## TIMM21 (Mitochondrial import inner membrane translocase subunit Tim21) in Bos taurus

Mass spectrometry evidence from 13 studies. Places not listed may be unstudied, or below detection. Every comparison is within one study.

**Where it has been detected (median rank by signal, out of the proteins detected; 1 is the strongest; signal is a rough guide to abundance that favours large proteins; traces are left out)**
* embryo | no. 520 of 1700 (1 study)
* 4-6 cell embryo | no. 630 of 1600 (1 study)
* sperm | no. 680 of 1700 (3 studies, 580 to 880)
* kidney | no. 1300 of 5200 (1 study)
* 8-12 cell embryo | no. 830 of 1600 (1 study)
* myoblasts | no. 1700 of 4800 (1 study)
* arcuate nucleus | no. 1900 of 4300 (1 study)
* blastocyst | no. 1400 of 2200 (2 studies, 1100 to 1600)
* testis | no. 2400 of 4400 (1 study)
* granulosa cells | no. 2700 of 4100 (1 study)
* anterior pituitary | no. 2600 of 3800 (1 study)

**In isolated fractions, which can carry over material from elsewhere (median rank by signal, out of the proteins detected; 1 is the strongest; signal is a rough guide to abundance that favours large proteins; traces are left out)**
* heart, mitochondria | no. 250 of 3500 (1 study)